Soluble intracellular proteins of Pyrenophora tritici-repentis isolate PtrM4 mycelia (rows 1–207 of 1245)

Pyrenophora tritici-repentis is a necrotrophic fungus that causes tan spot, a leaf-spotting disease of wheat; PtrM4 is an Australian race 1 isolate. Mycelia from a 3-day liquid culture in minimal medium were freeze-dried and ground, and proteins soluble in a mild Tris buffer were extracted. These proteins were split into 24 fractions by isoelectric focusing and analysed by LC-MS/MS. Peptides were matched to predicted proteins of a North American reference isolate, so proteins unique to PtrM4 or to unannotated genes could not be detected.

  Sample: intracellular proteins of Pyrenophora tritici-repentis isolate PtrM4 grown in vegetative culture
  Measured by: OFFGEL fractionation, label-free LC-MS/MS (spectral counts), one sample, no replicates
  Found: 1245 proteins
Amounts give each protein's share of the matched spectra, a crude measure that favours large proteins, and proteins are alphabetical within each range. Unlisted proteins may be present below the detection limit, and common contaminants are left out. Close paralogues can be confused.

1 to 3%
  Pyrenophora tritici-repentis phosphoglycerate kinase (418 aa) (PTRT_00836)
  Pyrenophora tritici-repentis major allergen Asp f 2 precursor (303 aa) (PTRT_02097)
  Pyrenophora tritici-repentis 30 kDa heat shock protein (197 aa) (PTRT_02977)
  Pyrenophora tritici-repentis glyceraldehyde-3-phosphate dehydrogenase (338 aa) (PTRT_03700)
  Pyrenophora tritici-repentis lovastatin nonaketide synthase (3876 aa) (PTRT_04244)
  Pyrenophora tritici-repentis conserved hypothetical protein (298 aa) (PTRT_04252)
  Pyrenophora tritici-repentis peroxiredoxin-2D (168 aa) (PTRT_05321)
  Pyrenophora tritici-repentis pyruvate carboxylase (1197 aa) (PTRT_08792)
  Pyrenophora tritici-repentis peroxidase/catalase (761 aa) (PTRT_09343)

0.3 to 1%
  Pyrenophora tritici-repentis 60S ribosomal protein L4-A (372 aa) (PTRT_00211)
  Pyrenophora tritici-repentis elongation factor 1-alpha (458 aa) (PTRT_00298)
  Pyrenophora tritici-repentis transaldolase (325 aa) (PTRT_00325)
  Pyrenophora tritici-repentis hypothetical protein (614 aa) (PTRT_00691)
  Pyrenophora tritici-repentis ATP-citrate synthase (ATP-citrate (pro-S-)-lyase) (487 aa) (PTRT_00782)
  Pyrenophora tritici-repentis ATP-citrate synthase (ATP-citrate (pro-S-)-lyase) (659 aa) (PTRT_00783)
  Pyrenophora tritici-repentis adenosylhomocysteinase A (450 aa) (PTRT_00879)
  Pyrenophora tritici-repentis malate dehydrogenase (331 aa) (PTRT_01280)
  Pyrenophora tritici-repentis WD repeat containing protein 51A (317 aa) (PTRT_01689)
  Pyrenophora tritici-repentis catalase B precursor (708 aa) (PTRT_01775)
  Pyrenophora tritici-repentis acetyl-CoA carboxylase (2280 aa) (PTRT_01915)
  Pyrenophora tritici-repentis 6-phosphogluconate dehydrogenase 1 (494 aa) (PTRT_02275)
  Pyrenophora tritici-repentis isochorismatase hydrolase (285 aa) (PTRT_02372)
  Pyrenophora tritici-repentis heat shock 70 kDa protein (648 aa) (PTRT_02664)
  Pyrenophora tritici-repentis enolase (440 aa) (PTRT_02789)
  Pyrenophora tritici-repentis aconitate hydratase, mitochondrial precursor (900 aa) (PTRT_03365)
  Pyrenophora tritici-repentis pyruvate decarboxylase (577 aa) (PTRT_03375)
  Pyrenophora tritici-repentis 1,4-alpha-glucan-branching enzyme (698 aa) (PTRT_03703)
  Pyrenophora tritici-repentis 2OG-Fe(II) oxygenase (323 aa) (PTRT_04243)
  Pyrenophora tritici-repentis 5-methyltetrahydropteroyltriglutamate-homocysteine methyltransferase (767 aa) (PTRT_04270)
  Pyrenophora tritici-repentis UDP-N-acetylglucosamine pyrophosphorylase (494 aa) (PTRT_04629)
  Pyrenophora tritici-repentis elongation factor 2 (832 aa) (PTRT_04924)
  Pyrenophora tritici-repentis predicted protein (1368 aa) (PTRT_05017)
  Pyrenophora tritici-repentis elongation factor 3 (1065 aa) (PTRT_05025)
  Pyrenophora tritici-repentis malate dehydrogenase, mitochondrial precursor (340 aa) (PTRT_05130)
  Pyrenophora tritici-repentis isoflavone reductase family protein (296 aa) (PTRT_05418)
  Pyrenophora tritici-repentis transketolase (685 aa) (PTRT_05457)
  Pyrenophora tritici-repentis transcription factor RfeF (644 aa) (PTRT_05523)
  Pyrenophora tritici-repentis triosephosphate isomerase (249 aa) (PTRT_05755)
  Pyrenophora tritici-repentis cell division cycle protein 48 (819 aa) (PTRT_05837)
  Pyrenophora tritici-repentis aspartate aminotransferase, mitochondrial precursor (432 aa) (PTRT_06083)
  Pyrenophora tritici-repentis carbonyl reductase 1 9-reductase (291 aa) (PTRT_06142)
  Pyrenophora tritici-repentis protein disulfide-isomerase (525 aa) (PTRT_06366)
  Pyrenophora tritici-repentis heat shock 70 kDa protein C precursor (656 aa) (PTRT_06604)
  Pyrenophora tritici-repentis ser/Thr protein phosphatase family protein (711 aa) (PTRT_06682)
  Pyrenophora tritici-repentis NTF2 and RRM domain containing protein (528 aa) (PTRT_07186)
  Pyrenophora tritici-repentis peroxiredoxin-6 (228 aa) (PTRT_07264)
  Pyrenophora tritici-repentis heat shock protein 90 (703 aa) (PTRT_07391)
  Pyrenophora tritici-repentis pyruvate kinase (528 aa) (PTRT_07429)
  Pyrenophora tritici-repentis heat shock protein SSB (578 aa) (PTRT_07854)
  Pyrenophora tritici-repentis acetyl-CoA acetyltransferase IB (399 aa) (PTRT_07960)
  Pyrenophora tritici-repentis inorganic pyrophosphatase (289 aa) (PTRT_07978)
  Pyrenophora tritici-repentis 6-phosphofructokinase (786 aa) (PTRT_08145)
  Pyrenophora tritici-repentis fatty acid synthase subunit alpha reductase (1823 aa) (PTRT_08254)
  Pyrenophora tritici-repentis fatty acid synthase subunit beta dehydratase (2071 aa) (PTRT_08255)
  Pyrenophora tritici-repentis fructose-bisphosphate aldolase (367 aa) (PTRT_08314)
  Pyrenophora tritici-repentis phosphoglucomutase (555 aa) (PTRT_08566)
  Pyrenophora tritici-repentis glucosamine-fructose-6-phosphate aminotransferase (694 aa) (PTRT_08747)
  Pyrenophora tritici-repentis alcohol dehydrogenase 1 (385 aa) (PTRT_08947)
  Pyrenophora tritici-repentis UTP-glucose-1-phosphate uridylyltransferase (493 aa) (PTRT_10125)
  Pyrenophora tritici-repentis sorbose reductase SOU1 (266 aa) (PTRT_10858)
  Pyrenophora tritici-repentis aflatoxin B1 aldehyde reductase member 2 (317 aa) (PTRT_10905)
  Pyrenophora tritici-repentis conserved hypothetical protein (223 aa) (PTRT_11037)
  Pyrenophora tritici-repentis peptidyl-prolyl cis-trans isomerase (172 aa) (PTRT_11145)
  Pyrenophora tritici-repentis mannitol-1-phosphate 5-dehydrogenase (390 aa) (PTRT_11154)
  Pyrenophora tritici-repentis peroxisomal multifunctional enzyme type 2 (904 aa) (PTRT_11299)

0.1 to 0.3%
  Pyrenophora tritici-repentis 40S ribosomal protein S3-2 (267 aa) (PTRT_00062)
  Pyrenophora tritici-repentis beta-Ala-His dipeptidase (477 aa) (PTRT_00134)
  Pyrenophora tritici-repentis hypothetical protein (1241 aa) (PTRT_00167)
  Pyrenophora tritici-repentis beta-glucosidase 2 precursor (720 aa) (PTRT_00224)
  Pyrenophora tritici-repentis predicted protein (347 aa) (PTRT_00226)
  Pyrenophora tritici-repentis nitroreductase family protein (206 aa) (PTRT_00320)
  Pyrenophora tritici-repentis superoxide dismutase (155 aa) (PTRT_00324)
  Pyrenophora tritici-repentis hypothetical protein (90 aa) (PTRT_00335)
  Pyrenophora tritici-repentis aldo/keto reductase (308 aa) (PTRT_00499)
  Pyrenophora tritici-repentis acyl-CoA dehydrogenase family member 11 (478 aa) (PTRT_00616)
  Pyrenophora tritici-repentis 26S protease regulatory subunit 6B (465 aa) (PTRT_00629)
  Pyrenophora tritici-repentis vacuolar ATP synthase subunit C (394 aa) (PTRT_00656)
  Pyrenophora tritici-repentis glucose-6-phosphate 1-dehydrogenase (510 aa) (PTRT_01008)
  Pyrenophora tritici-repentis saccharopine dehydrogenase (481 aa) (PTRT_01069)
  Pyrenophora tritici-repentis heat shock protein 60, mitochondrial precursor (576 aa) (PTRT_01222)
  Pyrenophora tritici-repentis transcriptional repressor rco-1 (594 aa) (PTRT_01287)
  Pyrenophora tritici-repentis isocitrate dehydrogenase, mitochondrial precursor (417 aa) (PTRT_01347)
  Pyrenophora tritici-repentis ketol-acid reductoisomerase, mitochondrial precursor (365 aa) (PTRT_01434)
  Pyrenophora tritici-repentis 2-oxoglutarate dehydrogenase E1 component, mitochondrial precursor (1044 aa) (PTRT_01447)
  Pyrenophora tritici-repentis polyadenylate-binding protein (705 aa) (PTRT_01449)
  Pyrenophora tritici-repentis conserved hypothetical protein (321 aa) (PTRT_01631)
  Pyrenophora tritici-repentis glutamine synthetase (384 aa) (PTRT_01734)
  Pyrenophora tritici-repentis curved DNA-binding protein (414 aa) (PTRT_01756)
  Pyrenophora tritici-repentis NADP-dependent malic enzyme (576 aa) (PTRT_01844)
  Pyrenophora tritici-repentis RNP domain containing protein (469 aa) (PTRT_01965)
  Pyrenophora tritici-repentis conserved hypothetical protein (210 aa) (PTRT_01968)
  Pyrenophora tritici-repentis peptidyl-prolyl cis-trans isomerase D (375 aa) (PTRT_02526)
  Pyrenophora tritici-repentis conserved hypothetical protein (241 aa) (PTRT_02674)
  Pyrenophora tritici-repentis eukaryotic translation initiation factor 3 subunit B (742 aa) (PTRT_02712)
  Pyrenophora tritici-repentis aminopeptidase 2, mitochondrial precursor (941 aa) (PTRT_02720)
  Pyrenophora tritici-repentis FK506-binding protein 1 (112 aa) (PTRT_02890)
  Pyrenophora tritici-repentis ATP-dependent RNA helicase DED1 (687 aa) (PTRT_02942)
  Pyrenophora tritici-repentis peptidyl-prolyl cis-trans isomerase B precursor (209 aa) (PTRT_02943)
  Pyrenophora tritici-repentis aspartate aminotransferase (456 aa) (PTRT_03081)
  Pyrenophora tritici-repentis 2,3-bisphosphoglycerate-independent phosphoglycerate mutase (521 aa) (PTRT_03191)
  Pyrenophora tritici-repentis dihydrolipoamide succinyltransferase (462 aa) (PTRT_03281)
  Pyrenophora tritici-repentis trihydroxynaphthalene reductase (269 aa) (PTRT_03315)
  Pyrenophora tritici-repentis 26S protease regulatory subunit 6B (422 aa) (PTRT_03339)
  Pyrenophora tritici-repentis formate dehydrogenase (364 aa) (PTRT_03420)
  Pyrenophora tritici-repentis aldo-keto reductase family 1 member C13 (298 aa) (PTRT_03485)
  Pyrenophora tritici-repentis DNA repair protein RAD23-like protein (383 aa) (PTRT_03535)
  Pyrenophora tritici-repentis citrate synthase, mitochondrial precursor (468 aa) (PTRT_03628)
  Pyrenophora tritici-repentis aminopeptidase 2 (886 aa) (PTRT_03659)
  Pyrenophora tritici-repentis phosphoserine aminotransferase (417 aa) (PTRT_03724)
  Pyrenophora tritici-repentis guanylate kinase (207 aa) (PTRT_03835)
  Pyrenophora tritici-repentis bifunctional purine biosynthesis protein ADE16 (594 aa) (PTRT_03984)
  Pyrenophora tritici-repentis glutamate synthase precursor (2134 aa) (PTRT_03987)
  Pyrenophora tritici-repentis 26S proteasome regulatory subunit rpn-8 (362 aa) (PTRT_04019)
  Pyrenophora tritici-repentis diphosphomevalonate decarboxylase (399 aa) (PTRT_04096)
  Pyrenophora tritici-repentis glutathione reductase (505 aa) (PTRT_04168)
  Pyrenophora tritici-repentis aldo/keto reductase (362 aa) (PTRT_04187)
  Pyrenophora tritici-repentis conserved hypothetical protein (411 aa) (PTRT_04242)
  Pyrenophora tritici-repentis O-methyltransferase (402 aa) (PTRT_04253)
  Pyrenophora tritici-repentis FAD binding domain containing protein (541 aa) (PTRT_04254)
  Pyrenophora tritici-repentis asparagine synthetase (582 aa) (PTRT_04413)
  Pyrenophora tritici-repentis 5-methyltetrahydropteroyltriglutamate-homocysteine methyltransferase (293 aa) (PTRT_04445)
  Pyrenophora tritici-repentis predicted protein (339 aa) (PTRT_04604)
  Pyrenophora tritici-repentis rubredoxin-NAD(+) reductase (549 aa) (PTRT_04667)
  Pyrenophora tritici-repentis conserved hypothetical protein (115 aa) (PTRT_04732)
  Pyrenophora tritici-repentis mRNA binding post-transcriptional regulator (Csx1) (491 aa) (PTRT_04758)
  Pyrenophora tritici-repentis isocitrate dehydrogenase subunit 2, mitochondrial precursor (385 aa) (PTRT_04860)
  Pyrenophora tritici-repentis dihydrolipoamide acetyltransferase component of pyruvate dehydrogenase (494 aa) (PTRT_04936)
  Pyrenophora tritici-repentis eukaryotic translation initiation factor 5A (163 aa) (PTRT_05082)
  Pyrenophora tritici-repentis 3-ketoacyl-CoA thiolase 1 (417 aa) (PTRT_05182)
  Pyrenophora tritici-repentis nascent polypeptide-associated complex subunit beta (162 aa) (PTRT_05380)
  Pyrenophora tritici-repentis 2-methylcitrate dehydratase (550 aa) (PTRT_05390)
  Pyrenophora tritici-repentis short chain dehydrogenase (270 aa) (PTRT_05537)
  Pyrenophora tritici-repentis translation initiation factor eIF4B (528 aa) (PTRT_05566)
  Pyrenophora tritici-repentis 40S ribosomal protein S6-B (240 aa) (PTRT_05577)
  Pyrenophora tritici-repentis fumarate hydratase, mitochondrial precursor (532 aa) (PTRT_05676)
  Pyrenophora tritici-repentis conserved hypothetical protein (210 aa) (PTRT_05697)
  Pyrenophora tritici-repentis protein disulfide-isomerase A4 precursor (364 aa) (PTRT_05968)
  Pyrenophora tritici-repentis far upstream element-binding protein 2 (573 aa) (PTRT_06035)
  Pyrenophora tritici-repentis hypothetical protein (1263 aa) (PTRT_06151)
  Pyrenophora tritici-repentis beta-hexosaminidase precursor (615 aa) (PTRT_06266)
  Pyrenophora tritici-repentis SEC14 cytosolic factor (346 aa) (PTRT_06340)
  Pyrenophora tritici-repentis bifunctional protein GAL10 (334 aa) (PTRT_06392)
  Pyrenophora tritici-repentis serine hydroxymethyltransferase (472 aa) (PTRT_06407)
  Pyrenophora tritici-repentis alanine aminotransferase 2 (487 aa) (PTRT_06494)
  Pyrenophora tritici-repentis aldehyde reductase 1 (329 aa) (PTRT_06560)
  Pyrenophora tritici-repentis conserved hypothetical protein (1498 aa) (PTRT_06616)
  Pyrenophora tritici-repentis superoxide dismutase, mitochondrial precursor (250 aa) (PTRT_06898)
  Pyrenophora tritici-repentis S-formylglutathione hydrolase (288 aa) (PTRT_06997)
  Pyrenophora tritici-repentis aspartate-semialdehyde dehydrogenase (371 aa) (PTRT_07018)
  Pyrenophora tritici-repentis 40S ribosomal protein S4-B (263 aa) (PTRT_07028)
  Pyrenophora tritici-repentis glyoxal oxidase (826 aa) (PTRT_07175)
  Pyrenophora tritici-repentis succinate-semialdehyde dehydrogenase, mitochondrial precursor (499 aa) (PTRT_07231)
  Pyrenophora tritici-repentis sulfate adenylyltransferase (579 aa) (PTRT_07447)
  Pyrenophora tritici-repentis epoxide hydrolase 2 (340 aa) (PTRT_07482)
  Pyrenophora tritici-repentis conserved hypothetical protein (393 aa) (PTRT_07606)
  Pyrenophora tritici-repentis 60S acidic ribosomal protein P0 (316 aa) (PTRT_07632)
  Pyrenophora tritici-repentis fumarate reductase (637 aa) (PTRT_07653)
  Pyrenophora tritici-repentis 12-oxophytodienoate reductase 1 (409 aa) (PTRT_07697)
  Pyrenophora tritici-repentis calcium/calmodulin-dependent protein kinase (403 aa) (PTRT_07760)
  Pyrenophora tritici-repentis voltage-gated potassium channel subunit beta-1 channel subunit beta-1 (341 aa) (PTRT_07990)
  Pyrenophora tritici-repentis calreticulin precursor (565 aa) (PTRT_08000)
  Pyrenophora tritici-repentis conserved hypothetical protein (811 aa) (PTRT_08079)
  Pyrenophora tritici-repentis 26S protease regulatory subunit 7 (439 aa) (PTRT_08117)
  Pyrenophora tritici-repentis hydroxymethylglutaryl-CoA synthase (458 aa) (PTRT_08163)
  Pyrenophora tritici-repentis cat eye syndrome critical region protein 5 precursor (495 aa) (PTRT_08189)
  Pyrenophora tritici-repentis conserved hypothetical protein (77 aa) (PTRT_08390)
  Pyrenophora tritici-repentis RNA-binding protein Vip1 (261 aa) (PTRT_08487)
  Pyrenophora tritici-repentis 26S protease regulatory subunit 6A (461 aa) (PTRT_08532)
  Pyrenophora tritici-repentis N-acetylglucosamine-phosphate mutase (553 aa) (PTRT_08598)
  Pyrenophora tritici-repentis zuotin (445 aa) (PTRT_08648)
  Pyrenophora tritici-repentis choline dehydrogenase (544 aa) (PTRT_08657)
  Pyrenophora tritici-repentis adenylate kinase isoenzyme 1 (309 aa) (PTRT_08724)
  Pyrenophora tritici-repentis clathrin heavy chain (1686 aa) (PTRT_08791)
  Pyrenophora tritici-repentis conserved hypothetical protein (622 aa) (PTRT_08852)
  Pyrenophora tritici-repentis quinone oxidoreductase (347 aa) (PTRT_08885)
  Pyrenophora tritici-repentis aspartate carbamoyltransferase (1841 aa) (PTRT_08903)
  Pyrenophora tritici-repentis HAD-superfamily hydrolase (249 aa) (PTRT_09018)
  Pyrenophora tritici-repentis alcohol dehydrogenase (351 aa) (PTRT_09024)
  Pyrenophora tritici-repentis RNP domain containing protein (380 aa) (PTRT_09274)
  Pyrenophora tritici-repentis conserved hypothetical protein (561 aa) (PTRT_09327)
  Pyrenophora tritici-repentis conserved hypothetical protein (304 aa) (PTRT_09495)
  Pyrenophora tritici-repentis 60S ribosomal protein L5-B (301 aa) (PTRT_09868)
  Pyrenophora tritici-repentis S-(hydroxymethyl)glutathione dehydrogenase (380 aa) (PTRT_09900)
  Pyrenophora tritici-repentis phospholipase D Active site motif protein (1003 aa) (PTRT_09939)
  Pyrenophora tritici-repentis conserved hypothetical protein (127 aa) (PTRT_09988)
  Pyrenophora tritici-repentis peptidyl-prolyl cis-trans isomerase H (189 aa) (PTRT_10107)
  Pyrenophora tritici-repentis conserved hypothetical protein (392 aa) (PTRT_10217)
  Pyrenophora tritici-repentis inosine-5'-monophosphate dehydrogenase IMD2 (546 aa) (PTRT_10269)
  Pyrenophora tritici-repentis adenosine kinase (357 aa) (PTRT_10346)
  Pyrenophora tritici-repentis chaperone protein dnaK (1014 aa) (PTRT_10549)
  Pyrenophora tritici-repentis insulin-degrading enzyme (1099 aa) (PTRT_10875)
  Pyrenophora tritici-repentis vacuolar ATP synthase catalytic subunit A (608 aa) (PTRT_10878)
  Pyrenophora tritici-repentis cysteine synthase (O-acetylserine (Thiol)-lyase) (349 aa) (PTRT_11001)
  Pyrenophora tritici-repentis 3-isopropylmalate dehydratase (776 aa) (PTRT_11163)
  Pyrenophora tritici-repentis FAD binding domain containing protein (620 aa) (PTRT_11169)
  Pyrenophora tritici-repentis thimet oligopeptidase (725 aa) (PTRT_11174)
  Pyrenophora tritici-repentis rab GDP-dissociation inhibitor (467 aa) (PTRT_11179)
  Pyrenophora tritici-repentis alcohol dehydrogenase (613 aa) (PTRT_11229)
  Pyrenophora tritici-repentis glucose-6-phosphate isomerase (552 aa) (PTRT_11238)
  Pyrenophora tritici-repentis heat shock 70 kDa protein, mitochondrial precursor (673 aa) (PTRT_11256)
  Pyrenophora tritici-repentis UDP-galactopyranose mutase (520 aa) (PTRT_11440)
  Pyrenophora tritici-repentis lactonase (400 aa) (PTRT_11454)
  Pyrenophora tritici-repentis hypothetical protein (884 aa) (PTRT_11458)
  Pyrenophora tritici-repentis S-adenosylmethionine synthetase (369 aa) (PTRT_11470)
  Pyrenophora tritici-repentis WD repeat containing protein 2 (608 aa) (PTRT_11542)
  Pyrenophora tritici-repentis conserved hypothetical protein (204 aa) (PTRT_11634)
  Pyrenophora tritici-repentis conserved hypothetical protein (341 aa) (PTRT_11856)

Glycolytic enzymes are prominent, led by glyceraldehyde-3-phosphate dehydrogenase at the top, with phosphoglycerate kinase, enolase, aldolase, triosephosphate isomerase and pyruvate kinase. Hsp70 and Hsp90 chaperones and translation factors such as the fungus-specific elongation factor 3 are also present. Mannitol-1-phosphate 5-dehydrogenase and a large polyketide synthase, annotated as lovastatin nonaketide synthase, also rank high; spectral counts tend to favour long proteins like this synthase. Values are each protein's share of all spectra, not absolute amounts, and come from a single biological replicate. Because only the buffer-soluble fraction was taken, membrane proteins are likely underrepresented.